**Mus musculus Naprt, Nicotinate phosphoribosyltransferase**

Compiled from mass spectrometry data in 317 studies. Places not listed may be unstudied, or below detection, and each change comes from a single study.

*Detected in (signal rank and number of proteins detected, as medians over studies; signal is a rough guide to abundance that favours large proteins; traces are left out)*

* liver  rank 700 of 4500 (93 studies, middle half 600 to 860)
* distal colon  rank 900 of 6000 (1 study)
* proximal colon  rank 910 of 5900 (1 study)
* ileum  rank 940 of 6100 (1 study)
* pancreas  rank 1100 of 7400 (2 studies, 870 to 1300)
* reticulocytes  rank 600 of 2000 (1 study)
* intestinal crypts  rank 870 of 4100 (1 study)
* intestine  rank 1300 of 7600 (3 studies, 440 to 2200)
* tear fluid  rank 530 of 1300 (2 studies, 350 to 700)
* mini-oocytes  rank 1200 of 6000 (1 study)
* primary hepatocytes  rank 1200 of 4900 (2 studies, 850 to 1600)
* brown adipose tissue  rank 1300 of 4600 (9 studies, middle half 1100 to 1700)
* MII oocytes  rank 1400 of 5200 (3 studies, 1400 to 1700)
* heart infarct border zone  rank 1100 of 2900 (1 study)
* 4-cell embryo  rank 1200 of 3600 (2 studies, 1200 to 1300)
* thoracic aorta  rank 1800 of 7900 (1 study)
* lung fibroblasts  rank 1700 of 7100 (1 study)
* late 2-cell embryo  rank 1500 of 5200 (2 studies, 1100 to 1800)
* 8-cell embryo  rank 1300 of 3900 (2 studies)
* Paneth cells (Mus musculus with Salmonella enterica)  rank 1400 of 4600 (1 study)
* cecum  rank 1400 of 4200 (1 study)
* lacrimal gland  rank 800 of 1500 (1 study)
* late 1-cell embryo  rank 1500 of 5200 (2 studies, 1200 to 1800)
* submandibular gland  rank 1300 of 3900 (1 study)
* Paneth cells  rank 1500 of 4600 (1 study)
* blood basophils  rank 1300 of 3700 (1 study)
* jejunum  rank 1500 of 4500 (4 studies, 680 to 2200)
* heart left ventricle  rank 1500 of 4200 (5 studies, 950 to 2000)
* blood plasma  rank 820 of 1200 (4 studies, 640 to 1600)
* right ventricle  rank 1600 of 4900 (3 studies, 1600 to 1700)
* full-grown oocytes  rank 1300 of 3200 (2 studies)
* kidney  rank 1800 of 5700 (21 studies, middle half 1600 to 2000)
* kidney tubules  rank 1900 of 6100 (2 studies, 1500 to 2200)
* left ventricle  rank 1700 of 4800 (5 studies, 620 to 2000)
* small intestine  rank 1900 of 6000 (2 studies, 1600 to 2200)
* muscle  rank 1400 of 3500 (1 study)
* hepatocytes  rank 1600 of 3900 (5 studies, 600 to 2800)
* soleus muscle  rank 1800 of 4900 (4 studies, 1300 to 2900)
* 1-cell embryo  rank 1300 of 2500 (1 study)
* sciatic nerve  rank 2100 of 6700 (4 studies, 1600 to 2400)
* gastric epithelial cells  rank 1800 of 4400 (1 study)
* heart  rank 1700 of 4200 (25 studies, middle half 1600 to 1900)
* peripheral nerve  rank 1500 of 2900 (1 study)
* adipose tissue  rank 2200 of 6500 (1 study)
* cortex  rank 2300 of 6700 (1 study)
* 2-cell embryo  rank 1300 of 2200 (1 study)
* small intestine epithelium  rank 1800 of 4200 (2 studies, 1400 to 2200)
* stomach  rank 2500 of 7700 (3 studies, 1800 to 2800)
* colon  rank 1800 of 3900 (9 studies, middle half 1500 to 2600)
* fibroblasts  rank 2000 of 4800 (1 study)
* large intestine  rank 2500 of 7300 (1 study)
* colon epithelial cells  rank 2500 of 7300 (2 studies, 2500 to 2600)
* oocytes  rank 1800 of 3600 (2 studies, 1600 to 2000)
* astrocytes  rank 2500 of 6800 (2 studies, 1600 to 3500)
* diaphragm  rank 2400 of 6100 (1 study)
* gastrocnemius muscle  rank 2000 of 4000 (2 studies, 1600 to 2400)
* right atrium  rank 2300 of 5500 (2 studies, 2300 to 2400)
* testis  rank 3000 of 8900 (2 studies, 1500 to 4600)
* liver sinusoidal endothelial cells  rank 2600 of 6500 (1 study)
* saliva  rank 1700 of 2700 (1 study)
* left atrium  rank 2400 of 5300 (2 studies)
* cortical thymic epithelial cells  rank 1800 of 2900 (1 study)
* gastruloids  rank 2400 of 5000 (1 study)
* intestinal epithelial cells  rank 2900 of 7300 (1 study)
* sublingual gland  rank 2100 of 3900 (1 study)
* cerebellum  rank 2700 of 6000 (3 studies, 2400 to 4100)
* aorta  rank 2300 of 4200 (2 studies, 2100 to 2500)
* cardiomyocytes  rank 2700 of 5800 (2 studies, 1800 to 3700)
* visceral adipose tissue  rank 3400 of 8700 (1 study)
* cortical cultures  rank 2300 of 4200 (1 study)
* spleen  rank 3300 of 8100 (7 studies, 1900 to 4400)
* hippocampus  rank 3000 of 6600 (11 studies, middle half 2500 to 3300)
* paw skin  rank 3000 of 6900 (2 studies, 2800 to 3200)
* colon epithelium (Mus musculus with Citrobacter rodentium)  rank 2900 of 6300 (1 study)
* lung tumor  rank 2600 of 5000 (2 studies, 2400 to 2800)
* subcutaneous adipose tissue  rank 2900 of 6200 (2 studies, 2500 to 3300)
* epididymal white adipose tissue  rank 2900 of 6200 (3 studies, 2700 to 3600)
* calvarial osteoblasts  rank 2600 of 4800 (1 study)
* CGR8 cells  rank 3000 of 6000 (1 study)
* muscle-tendon junction  rank 2200 of 3400 (1 study)
* lung  rank 3100 of 6300 (13 studies, middle half 2600 to 3300)
* skeletal muscle  rank 2400 of 3800 (7 studies, 1100 to 4400)
* thymus  rank 3600 of 8000 (1 study)
* subcutaneous white adipose tissue  rank 3200 of 6100 (3 studies, 2200 to 3800)
* peritoneal mast cells  rank 2800 of 4700 (1 study)
* dorsal root ganglion  rank 3800 of 8800 (2 studies, 2200 to 5400)
* pancreatic islets  rank 3800 of 8500 (2 studies, 3400 to 4100)
* cerebral cortex  rank 3400 of 6900 (6 studies, 2300 to 4200)
* bEnd.3 cells  rank 3000 of 5300 (2 studies, 2800 to 3200)
* gonadal adipose tissue  rank 3300 of 6400 (1 study)
* cultured microglia  rank 3500 of 7000 (1 study)
* ovary  rank 3500 of 6900 (2 studies, 3100 to 4000)
* gonadal white adipocytes  rank 3700 of 7600 (1 study)
* reprogrammed hepatocytes  rank 2700 of 3800 (1 study)
* peritoneal macrophages  rank 3700 of 6800 (1 study)
* glomerulus  rank 3500 of 6300 (3 studies, 2700 to 4400)
* embryonic stem cells  rank 3200 of 5200 (9 studies, middle half 3100 to 3600)
* microglia  rank 3500 of 6000 (7 studies, 2100 to 6100)
* bone marrow-derived macrophages  rank 3600 of 6400 (4 studies, 3400 to 3900)
* kidney glomerulus  rank 4300 of 8800 (1 study)
* spermatocytes  rank 3800 of 7000 (1 study)
* splenic red pulp macrophages  rank 3700 of 6400 (1 study)
* thalamus  rank 4400 of 8800 (1 study)
* hypothalamus  rank 3700 of 6300 (5 studies, 1200 to 3900)
* preosteoclasts  rank 3500 of 5600 (1 study)
* nucleus accumbens  rank 3500 of 5400 (1 study)
* spermatogonia  rank 4100 of 7300 (1 study)
* brain  rank 4100 of 7200 (12 studies, middle half 3600 to 4600)
* cortical astrocytes  rank 3900 of 6500 (1 study)
* skin fibroblasts  rank 3600 of 5400 (1 study)
* striatum  rank 4600 of 8300 (2 studies, 4000 to 5200)
* bone marrow  rank 4400 of 7600 (2 studies, 3600 to 5200)
* mast cells  rank 4400 of 6600 (1 study)
* neuroblastoma tumor  rank 5000 of 8200 (2 studies, 4400 to 5600)
* forebrain  rank 5200 of 7600 (1 study)
* glomeruli  rank 6100 of 9700 (1 study)

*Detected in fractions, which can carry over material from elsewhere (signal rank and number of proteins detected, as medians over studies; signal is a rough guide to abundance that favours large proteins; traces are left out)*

* liver, post-nuclear supernatant  rank 370 of 3800 (1 study)
* liver, cytoplasm  rank 690 of 6600 (1 study)
* liver, membranes  rank 930 of 3500 (1 study)
* heart left ventricle, soluble fraction  rank 1300 of 5500 (1 study)
* brain microvessels, microvascular fragments  rank 1800 of 9100 (1 study)

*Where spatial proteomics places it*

* cytosol  kidney, liver
* cytoplasm  liver

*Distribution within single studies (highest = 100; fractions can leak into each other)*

* liver 100, kidney 28, brain 11
* 4-cell embryo 100, late 1-cell embryo 90, late 2-cell embryo 88, morula 86, down to blastocyst 31
* microglia 100, cultured microglia 87, BV-2 cells 19
* liver 100, kidney 34, brain 17
* liver 100, heart 69, small intestine 50, kidney 46, down to brain 19
* dorsal spinal cord 100, sciatic nerve 60, dorsal root ganglion 36, paw skin 19

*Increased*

* 5 days after Trypanosoma brucei brucei infection vs before infection, in haptoglobin-knockout mice — blood plasma of haptoglobin-knockout mice — 3.7× (n=4)
* 4 weeks vs 1 week of age — brain of C57BL/6J mice — 1.9× (n=9)
* germ-free vs conventional microbiota — cecum of adult female C57BL/6J mice — 1.8× (n=7)
* 72 h of epiblast-like cell induction vs untreated — mouse embryonic stem cells (E14TG2a) differentiated towards epiblast-like cells — 1.9× (n=4)
* epiblast-like cells (48 h differentiation) vs naive embryonic stem cells, both wild type — epiblast-like cells differentiated for 48 h from mouse J1 embryonic stem cells vs naive mouse J1 embryonic stem cells cultured in 2i/LIF — 4× (n=3)
* differentiated enterocyte-like state (Wnt inhibition with IWP-2) vs crypt-like state (Wnt stimulation with CHIR99021) — mini-gut organoids grown from mouse Lgr5+ intestinal stem cells in Matrigel — 9.8× (n=3)
* differentiated (Wnt inhibition, IWP-2) vs crypt-like (Wnt stimulation, CHIR99021) — mini-gut organoids grown in Matrigel from mouse Lgr5+ intestinal stem cells — 9.8× (n=3)
* 4-OHT-induced Cdk8 deletion (Cdk8/19 knockout) vs ethanol vehicle — small intestinal organoids from VillinCreER T2 Cdk8 flox/flox Cdk19 knockout mice — 1.5× (n=3)
* 4 weeks vs 1 week of age — kidney of C57BL/6J mice — 3.2× (n=10)
* postnatal day 10 vs day 5 — oocytes isolated from mouse ovaries — 2.7× (n=6)
* postnatal day 15 vs day 10 — oocytes isolated from mouse ovaries — 2.4× (n=6)
* 24 h 2D culture of primary hepatocytes vs whole liver — primary hepatocytes isolated from liver of adult male C57BL/6NTac mice and 2D-cultured vs liver of adult male C57BL/6NTac mice — 1.9× (n=8)

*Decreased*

* high-fat diet vs normal chow diet — interscapular brown adipose tissue of mice — 1.4× (n=4)
* wild-type C. rodentium-attached cells (6 dpi) vs uninfected — EpCAM+ colonic epithelial cells sorted from distal colon of C57BL/6 mice — 2.7× (n=3)
* CRM12 C. rodentium-attached cells (6 dpi) vs uninfected — EpCAM+ colonic epithelial cells sorted from distal colon of C57BL/6 mice — 2.8× (n=3)
* CYLD-deficient vs wild-type, day 3 of reprogramming — mouse embryonic fibroblasts and early iPSC colonies during reprogramming with Yamanaka factors — 7.5× (n=3)
* CYLD-deficient vs wild-type, day 4 of reprogramming — mouse embryonic fibroblasts and early iPSC colonies during reprogramming with Yamanaka factors — 5.2× (n=3)
* 2i + LIF medium vs serum + LIF medium — 46C mouse embryonic stem cells — 1.9× (n=2)
* COX10 knockout vs wild type — gastrocnemius muscle of adult male mice — 1.6× (n=3)
* 48 h vs 0 h — mouse embryonic stem cell-derived gastruloids — 2.4× (n=3)
* 72 h vs 0 h — mouse embryonic stem cell-derived gastruloids — 1.8× (n=3)
* heterozygous Chchd10 mutant knock-in vs wild type — heart tissue of mice — 1.3× (n=4)
* AAV wild-type Rbm20 vs PBS, in wild-type mice — hearts of mice — 1.4× (n=4)
* Rbm20-R636Q homozygous (DCM) vs wild type, both given PBS — hearts of mice — 1.4× (n=4)
* high-fat diet-induced obesity vs chow-fed control — inguinal white adipose tissue of adult male C57BL/6J mice — 1.8× (n=5)
* wild-type Citrobacter rodentium infection vs uninfected — intestinal epithelial cells isolated from the colon of mice — 1.7× (n=2)
* unilateral ureteral obstruction vs sham operation — kidney of adult mice — 2.4× (n=5)
* DEN-induced tumor vs saline-treated liver — mitochondria isolated from liver of adult C3H/HeJ mice — 2.3× (n=8)
* CCl4 vs olive oil control — liver of male C57BL/6 mice — 1.4× (n=3)
* hepatocyte Tsc1 knockout with RagA GTP vs wild type — livers of adult female mice after 24 h fasting — 1.6× (n=4)
* liver-specific Lonp1 knockout vs wild type — liver of mice — 2.4× (n=3)
* Maea conditional knockout (Vav1-Cre) vs wild type — sorted blood reticulocytes of mice — 1.3× (n=2)

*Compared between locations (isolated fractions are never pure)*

* dorsal spinal cord vs dorsal root ganglia — Mus musculus — 2.8× higher (n=6)
* kidney vs brain — Mus musculus — 2.5× higher (n=2)
* kidney vs brain — Mus musculus — 2× higher (n=2)
* kidney vs liver, ZT4 — Mus musculus nuclear extract — 1.8× lower (n=3)
* kidney vs liver, ZT10 — Mus musculus nuclear extract — 2.7× lower (n=3)
* liver vs brain — Mus musculus — 9× higher (n=2)
* liver vs brain — Mus musculus — 6× higher (n=2)
* lung vs liver — Mus musculus membranes — quantified only in Liver untreated (n=3)
* sorted mast cells vs total peritoneal exudate cells — Mus musculus — 3.3× higher (n=6)
* right atrium vs right ventricle — heart tissue of mice — 1.8× lower (n=3)